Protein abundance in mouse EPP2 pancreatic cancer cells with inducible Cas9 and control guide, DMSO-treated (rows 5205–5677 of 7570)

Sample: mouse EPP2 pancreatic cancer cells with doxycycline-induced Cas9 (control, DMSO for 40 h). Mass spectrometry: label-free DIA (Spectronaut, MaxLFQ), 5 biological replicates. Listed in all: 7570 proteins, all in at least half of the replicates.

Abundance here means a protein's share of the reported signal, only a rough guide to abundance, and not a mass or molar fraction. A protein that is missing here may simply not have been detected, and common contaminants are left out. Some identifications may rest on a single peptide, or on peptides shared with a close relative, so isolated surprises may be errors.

  Mical1 | 7.6 ppm
  Trim59 | 7.6 ppm
  R3hdm2 | 7.6 ppm
  Nsun7 | 7.6 ppm
  Mis12 | 7.6 ppm
  Col6a1 | 7.6 ppm
  Q9CWU4 – UPF0690 protein C1orf52 homolog | 7.6 ppm
  Dmxl1 | 7.5 ppm
  Rad54l | 7.5 ppm
  Rcor2 | 7.5 ppm
  Kif3b | 7.5 ppm
  Mga | 7.5 ppm
  Ppp1r13b | 7.5 ppm
  Sec11c | 7.5 ppm
  Tmem263 | 7.5 ppm
  Spty2d1 | 7.5 ppm
  Slc27a4 | 7.5 ppm
  Pi4kb | 7.5 ppm
  Iap | 7.5 ppm
  Ppp1r2 | 7.5 ppm
  Nsmce1 | 7.5 ppm
  Zgpat | 7.5 ppm
  Q8WUR0 – Protein C19orf12 homolog | 7.5 ppm
  Dag1 | 7.5 ppm
  Vamp4 | 7.5 ppm
  Irs2 | 7.5 ppm
  Parp12 | 7.5 ppm
  Mdp1 | 7.5 ppm
  Zfp266 | 7.5 ppm
  Ttc21b | 7.5 ppm
  Zscan26 | 7.5 ppm
  Evl | 7.5 ppm
  Spg11 | 7.5 ppm
  Cdr2l | 7.5 ppm
  Fhl1 | 7.4 ppm
  Camlg | 7.4 ppm
  Hjurp | 7.4 ppm
  Ift140 | 7.4 ppm
  Bmi1 | 7.4 ppm
  Mto1 | 7.4 ppm
  Fbxo3 | 7.4 ppm
  Pdss2 | 7.4 ppm
  Elovl1 | 7.4 ppm
  SWISS-PROT:P35908 | 7.4 ppm
  Cers5 | 7.4 ppm
  Ndufaf3 | 7.4 ppm
  Mettl5 | 7.4 ppm
  Ssna1 | 7.4 ppm
  Fzd7 | 7.4 ppm
  Vamp3 | 7.4 ppm
  Slc27a3 | 7.4 ppm
  Gpc1 | 7.4 ppm
  Zfp91 | 7.4 ppm
  Mindy2 | 7.3 ppm
  Pias1 | 7.3 ppm
  Acbd5 | 7.3 ppm
  Pdrg1 | 7.3 ppm
  Alg14 | 7.3 ppm
  Arap1 | 7.3 ppm
  Clk1 | 7.3 ppm
  Gtpbp3 | 7.3 ppm
  Them6 | 7.3 ppm
  Wdfy3 | 7.3 ppm
  Ccdc174 | 7.3 ppm
  Dvl1 | 7.3 ppm
  0610009B22Rik | 7.3 ppm
  Ngly1 | 7.3 ppm
  Lats2 | 7.3 ppm
  Zftraf1 | 7.3 ppm
  Ptrhd1 | 7.3 ppm
  Tmem126b | 7.3 ppm
  Pdgfrb | 7.3 ppm
  Plcd3 | 7.3 ppm
  Snx8 | 7.3 ppm
  Colec12 | 7.3 ppm
  Mrpl57 | 7.2 ppm
  Haus1 | 7.2 ppm
  Helz2 | 7.2 ppm
  Rap2b | 7.2 ppm
  Brk1 | 7.2 ppm
  Loxl1 | 7.2 ppm
  Kat5 | 7.2 ppm
  Tsc1 | 7.2 ppm
  Mtif3 | 7.2 ppm
  Cmtr2 | 7.2 ppm
  Tspo | 7.2 ppm
  Znf143 | 7.2 ppm
  Alkbh8 | 7.2 ppm
  Lrpap1 | 7.2 ppm
  Extl2 | 7.2 ppm
  Slc35a2 | 7.2 ppm
  Col18a1 | 7.2 ppm
  Man1a1 | 7.2 ppm
  Magi1 | 7.2 ppm
  Camk1 | 7.2 ppm
  Arsb | 7.2 ppm
  Pitpnm1 | 7.1 ppm
  Ptprg | 7.1 ppm
  Ino80c | 7.1 ppm
  Nsmce2 | 7.1 ppm
  Polr3h | 7.1 ppm
  Hpdl | 7.1 ppm
  Dync2h1 | 7.1 ppm
  Sbf2 | 7.1 ppm
  Lgmn | 7.1 ppm
  Pals1 | 7.1 ppm
  Gpsm1 | 7.1 ppm
  Erlec1 | 7.1 ppm
  Prph | 7.1 ppm
  Znf346 | 7.1 ppm
  Aagab | 7.1 ppm
  Bltp3b | 7.1 ppm
  Ttc39c | 7.1 ppm
  Stard7 | 7.1 ppm
  Tead4 | 7.1 ppm
  Sh3pxd2a | 7.1 ppm
  Pja1 | 7.1 ppm
  Cetn3 | 7.1 ppm
  Trappc6b | 7.1 ppm
  Urm1 | 7 ppm
  Cdt1 | 7 ppm
  Rsrc2 | 7 ppm
  Ubqln4 | 7 ppm
  Pcif1 | 7 ppm
  Taf11 | 7 ppm
  Mxra7 | 7 ppm
  Bok | 7 ppm
  Ccdc117 | 7 ppm
  Hdac4 | 7 ppm
  Sp3 | 7 ppm
  Aff3 | 7 ppm
  Fbxo28 | 7 ppm
  Gps2 | 7 ppm
  Bag1 | 7 ppm
  Polr2i | 6.9 ppm
  Rad1 | 6.9 ppm
  Pld3 | 6.9 ppm
  Pkp4 | 6.9 ppm
  Kdm8 | 6.9 ppm
  Adgrl2 | 6.9 ppm
  Sco1 | 6.9 ppm
  Rps6ka6 | 6.9 ppm
  Mitd1 | 6.9 ppm
  Tmem19 | 6.9 ppm
  Mbip | 6.9 ppm
  Herc2 | 6.9 ppm
  Epg5 | 6.9 ppm
  Ndufa3 | 6.9 ppm
  Fbxl19 | 6.9 ppm
  Senp7 | 6.9 ppm
  Cenpq | 6.9 ppm
  G6pc3 | 6.8 ppm
  Tst | 6.8 ppm
  Mia2 | 6.8 ppm
  Pnpo | 6.8 ppm
  Ccdc85c | 6.8 ppm
  Tex264 | 6.8 ppm
  Chid1 | 6.8 ppm
  Kctd15 | 6.8 ppm
  Samd4b | 6.8 ppm
  N4bp1 | 6.8 ppm
  Ppp6r2 | 6.8 ppm
  Tdg | 6.8 ppm
  Kif21a | 6.8 ppm
  Fancd2 | 6.8 ppm
  Stat1 | 6.8 ppm
  Fut8 | 6.8 ppm
  Katnal1 | 6.8 ppm
  Cep250 | 6.8 ppm
  Met | 6.8 ppm
  Per1 | 6.8 ppm
  Ubb/Ubc | 6.8 ppm
  Map3k3 | 6.8 ppm
  Vrk3 | 6.8 ppm
  Rlf | 6.7 ppm
  Thoc7 | 6.7 ppm
  Ggnbp2 | 6.7 ppm
  Galnt4 | 6.7 ppm
  Elf1 | 6.7 ppm
  Atp6v1f | 6.7 ppm
  Fabp3 | 6.7 ppm
  Zcchc17 | 6.7 ppm
  Arid4a | 6.7 ppm
  Lemd2 | 6.7 ppm
  Mettl23 | 6.7 ppm
  Ess2 | 6.7 ppm
  Tinf2 | 6.7 ppm
  Mtbp | 6.7 ppm
  Kptn | 6.7 ppm
  Stx8 | 6.7 ppm
  Cstf2t | 6.7 ppm
  Pxk | 6.7 ppm
  Ift88 | 6.7 ppm
  Inpp1 | 6.7 ppm
  Gtf2h1 | 6.7 ppm
  Rad54l2 | 6.6 ppm
  H2-Q4 | 6.6 ppm
  Col16a1 | 6.6 ppm
  Mmaa | 6.6 ppm
  Lysmd2 | 6.6 ppm
  Ttc13 | 6.6 ppm
  Hltf | 6.6 ppm
  Mb21d2 | 6.6 ppm
  Tmem201 | 6.6 ppm
  Trmt44 | 6.6 ppm
  Syde1 | 6.6 ppm
  Gcfc2 | 6.6 ppm
  Abhd4 | 6.6 ppm
  Klhl11 | 6.6 ppm
  Tnip1 | 6.6 ppm
  Ccdc97 | 6.6 ppm
  Tti2 | 6.6 ppm
  Jmjd7 | 6.6 ppm
  Dxo | 6.6 ppm
  Atrip | 6.6 ppm
  Ndufa7 | 6.6 ppm
  Fbxo11 | 6.6 ppm
  Prorp | 6.5 ppm
  Wdr95 | 6.5 ppm
  Tmem242 | 6.5 ppm
  Ly75 | 6.5 ppm
  Cdk14 | 6.5 ppm
  Cep76 | 6.5 ppm
  Ccdc102a | 6.5 ppm
  Yipf5 | 6.5 ppm
  Appbp2 | 6.5 ppm
  Gatad1 | 6.5 ppm
  Eif2ak3 | 6.5 ppm
  Arhgap22 | 6.5 ppm
  Ing5 | 6.5 ppm
  Cant1 | 6.5 ppm
  Fam221a | 6.5 ppm
  Usp42 | 6.5 ppm
  Pacc1 | 6.5 ppm
  Akr1c18 | 6.5 ppm
  Plekha1 | 6.5 ppm
  Nbr1 | 6.5 ppm
  Msrb3 | 6.5 ppm
  Kansl2 | 6.5 ppm
  Birc5 | 6.5 ppm
  Rp2 | 6.5 ppm
  Lmo4 | 6.5 ppm
  Znf385a | 6.5 ppm
  Ift122 | 6.4 ppm
  Pdzrn3 | 6.4 ppm
  Cbx4 | 6.4 ppm
  Apbb1 | 6.4 ppm
  Frmd6 | 6.4 ppm
  Zfc3h1 | 6.4 ppm
  Qsox2 | 6.4 ppm
  Ctdsp1 | 6.4 ppm
  Fam104a | 6.4 ppm
  Hps5 | 6.4 ppm
  Wars2 | 6.4 ppm
  Ogg1 | 6.4 ppm
  Ctsc | 6.4 ppm
  Rbm38 | 6.4 ppm
  Atp6v0a2 | 6.4 ppm
  Qpctl | 6.4 ppm
  Pole4 | 6.4 ppm
  Nckipsd | 6.4 ppm
  Hint2 | 6.4 ppm
  Abcg2 | 6.4 ppm
  Krtcap2 | 6.4 ppm
  Cnnm3 | 6.4 ppm
  Pet117 | 6.4 ppm
  R3hcc1l | 6.4 ppm
  Ldb1 | 6.4 ppm
  Ubac1 | 6.4 ppm
  Tsc22d4 | 6.4 ppm
  Mad2l1bp | 6.4 ppm
  Sirt6 | 6.4 ppm
  Hdac8 | 6.4 ppm
  Sapcd2 | 6.4 ppm
  Mbd1 | 6.3 ppm
  Cox10 | 6.3 ppm
  Kdm5a | 6.3 ppm
  Rarg | 6.3 ppm
  Zcchc9 | 6.3 ppm
  Nsd1 | 6.3 ppm
  Zfp646 | 6.3 ppm
  Zfp869 | 6.3 ppm
  Hmgn3 | 6.3 ppm
  Zfyve19 | 6.3 ppm
  Rnf10 | 6.3 ppm
  Dtl | 6.3 ppm
  Trim26 | 6.3 ppm
  Scap | 6.3 ppm
  Clspn | 6.3 ppm
  Epc2 | 6.3 ppm
  Tada2a | 6.3 ppm
  Gemin6 | 6.3 ppm
  Cfap418 | 6.2 ppm
  Fcf1 | 6.2 ppm
  Slc12a2 | 6.2 ppm
  Dhrs7 | 6.2 ppm
  Pitpnc1 | 6.2 ppm
  Piezo1 | 6.2 ppm
  Ttll5 | 6.2 ppm
  Zfx | 6.2 ppm
  Slc29a2 | 6.2 ppm
  Q8R3Y5 – Uncharacterized protein C19orf47 homolog | 6.2 ppm
  Gnpda2 | 6.2 ppm
  Tbrg1 | 6.2 ppm
  Rabep1 | 6.2 ppm
  Mib1 | 6.2 ppm
  Vamp8 | 6.2 ppm
  Tspan14 | 6.2 ppm
  Cnot6 | 6.2 ppm
  Gemin2 | 6.2 ppm
  Aen | 6.2 ppm
  Snap23 | 6.2 ppm
  Tecpr2 | 6.2 ppm
  Vasn | 6.2 ppm
  Kdm1b | 6.2 ppm
  Tmem9 | 6.2 ppm
  Clybl | 6.2 ppm
  Rab2b | 6.2 ppm
  Flcn | 6.2 ppm
  Mrpl42 | 6.2 ppm
  Slc35f2 | 6.2 ppm
  Ccnc | 6.2 ppm
  Rilpl1 | 6.2 ppm
  Znf277 | 6.2 ppm
  Psrc1 | 6.1 ppm
  Supt7l | 6.1 ppm
  Mlst8 | 6.1 ppm
  Q9CRW3 – UPF0538 protein C2orf76 homolog | 6.1 ppm
  Polr2j | 6.1 ppm
  Wwp2 | 6.1 ppm
  Ncoa2 | 6.1 ppm
  Septin8 | 6.1 ppm
  Kdm4b | 6.1 ppm
  Map1a | 6.1 ppm
  Mms22l | 6.1 ppm
  Stx16 | 6.1 ppm
  Rab11fip1 | 6.1 ppm
  Eif4a2 | 6.1 ppm
  Emc10 | 6.1 ppm
  Q91WD4 – UPF0415 protein C7orf25 homolog | 6.1 ppm
  Pdx1 | 6.1 ppm
  Uvssa | 6.1 ppm
  Ift74 | 6.1 ppm
  Arl6ip4 | 6.1 ppm
  Ciao3 | 6.1 ppm
  Sac3d1 | 6.1 ppm
  Grid2ip | 6.1 ppm
  Pigx | 6.1 ppm
  Creld2 | 6.1 ppm
  Foxo3 | 6.1 ppm
  Rpe | 6.1 ppm
  Znf281 | 6.1 ppm
  Tmem147 | 6.1 ppm
  Gm50478 | 6.1 ppm
  Gtpbp2 | 6.1 ppm
  Wdr41 | 6.1 ppm
  Msantd3 | 6 ppm
  Scyl3 | 6 ppm
  Pnpla8 | 6 ppm
  Sun1 | 6 ppm
  Anapc10 | 6 ppm
  Maz | 6 ppm
  Fam177a1 | 6 ppm
  Brca1 | 6 ppm
  Ankrd44 | 6 ppm
  Commd7 | 6 ppm
  Usf2 | 6 ppm
  Aspm | 6 ppm
  Twist1 | 6 ppm
  Ptpn14 | 6 ppm
  Phactr1 | 6 ppm
  Taf1b | 6 ppm
  Bphl | 6 ppm
  Ing3 | 6 ppm
  Rps6kc1 | 6 ppm
  Wdr13 | 6 ppm
  Kif18a | 6 ppm
  Or10ag57 | 6 ppm
  Gyg1 | 6 ppm
  Mboat7 | 6 ppm
  Lin9 | 6 ppm
  Kif14 | 6 ppm
  Dus1l | 6 ppm
  Atxn3 | 6 ppm
  Prkcb | 6 ppm
  Secisbp2 | 6 ppm
  Ttc33 | 6 ppm
  Chpf | 5.9 ppm
  Zfyve16 | 5.9 ppm
  Dab2ip | 5.9 ppm
  Foxp1 | 5.9 ppm
  Cotl1 | 5.9 ppm
  Slc38a1 | 5.9 ppm
  Polr3e | 5.9 ppm
  Ccn1 | 5.9 ppm
  Anapc11 | 5.9 ppm
  Pggt1b | 5.9 ppm
  Plekhh2 | 5.9 ppm
  Rufy2 | 5.9 ppm
  Rabac1 | 5.9 ppm
  Psen1 | 5.9 ppm
  Ing2 | 5.9 ppm
  Nav3 | 5.9 ppm
  Antkmt | 5.9 ppm
  Papolg | 5.9 ppm
  Snx15 | 5.9 ppm
  Tug1 | 5.8 ppm
  Skp2 | 5.8 ppm
  Kansl3 | 5.8 ppm
  Scarb1 | 5.8 ppm
  Aldh6a1 | 5.8 ppm
  Zfp395 | 5.8 ppm
  Ankrd35 | 5.8 ppm
  Fkbp7 | 5.8 ppm
  Fam76a | 5.8 ppm
  Amotl1 | 5.8 ppm
  Mgst3 | 5.8 ppm
  Gas2 | 5.8 ppm
  Tecpr1 | 5.8 ppm
  Stk17b | 5.8 ppm
  Shroom4 | 5.8 ppm
  Rilpl2 | 5.8 ppm
  Lsm10 | 5.8 ppm
  Kdm2b | 5.8 ppm
  Pla2g15 | 5.8 ppm
  Mpc1 | 5.8 ppm
  Fgfr1 | 5.8 ppm
  Tmem120a | 5.8 ppm
  Cadm1 | 5.8 ppm
  Tubgcp6 | 5.8 ppm
  Lipa | 5.8 ppm
  Mtch2 | 5.7 ppm
  Derl2 | 5.7 ppm
  Dnajc25 | 5.7 ppm
  Ift56 | 5.7 ppm
  Kat2a | 5.7 ppm
  Tbck | 5.7 ppm
  Dtnb | 5.7 ppm
  Tpmt | 5.7 ppm
  Ca8 | 5.7 ppm
  Arhgap19 | 5.7 ppm
  Taf1a | 5.7 ppm
  Pfkfb1 | 5.7 ppm
  Epn1 | 5.7 ppm
  Lin54 | 5.7 ppm
  Ssh2 | 5.7 ppm
  Mettl15 | 5.7 ppm
  Ercc4 | 5.7 ppm
  Rint1 | 5.7 ppm
  Ndrg2 | 5.7 ppm
  B3galt6 | 5.7 ppm
  Cacul1 | 5.7 ppm
  Prr14l | 5.7 ppm
  Tubb2b | 5.7 ppm
  Rnf26 | 5.7 ppm
  Mt-Cyb | 5.7 ppm
  Cxadr | 5.7 ppm
  Macrod1 | 5.7 ppm
  Slc35e1 | 5.6 ppm
  Syvn1 | 5.6 ppm
  Nemp1 | 5.6 ppm
  Arhgap21 | 5.6 ppm
  Lin37 | 5.6 ppm
  Gid8 | 5.6 ppm
  Swi5 | 5.6 ppm
  Tnfaip3 | 5.6 ppm
  Nfkbia | 5.6 ppm
  Klhl25 | 5.6 ppm
  Samm50 | 5.6 ppm
  Mapda | 5.6 ppm
  Ndor1 | 5.6 ppm
  Pnpla6 | 5.6 ppm
  Fitm2 | 5.6 ppm